Title: Cortex of 5xFAD versus wild-type mice at 8 months of age

5xFAD mice express human APP and PSEN1 carrying familial Alzheimer's disease mutations. By 8 months of age, amyloid-beta 42 plaques are well established in their brains. Cortex of transgenic and wild-type mice of this age was compared by label-free proteomics.

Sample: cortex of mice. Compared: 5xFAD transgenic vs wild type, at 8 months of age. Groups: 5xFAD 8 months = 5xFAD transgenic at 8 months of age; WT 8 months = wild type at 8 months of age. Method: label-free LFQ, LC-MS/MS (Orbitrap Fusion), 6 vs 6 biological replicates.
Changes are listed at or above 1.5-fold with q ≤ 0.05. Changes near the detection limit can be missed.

Of 4157 proteins compared, 4 were higher and none lower in “5xFAD 8 months” than in “WT 8 months”.

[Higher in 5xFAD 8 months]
- APP695mut	19x, 6/6 agree
- Apoe, Apolipoprotein E	2x, 6/6 agree
- Gfap, Glial fibrillary acidic protein	2x, 6/6 agree
- App, Amyloid-beta precursor protein	1.9x, 6/6 agree

Apart from transgene-derived APP, apolipoprotein E and the astrocyte intermediate filament GFAP are higher. Both proteins are associated with amyloid plaques and reactive glia.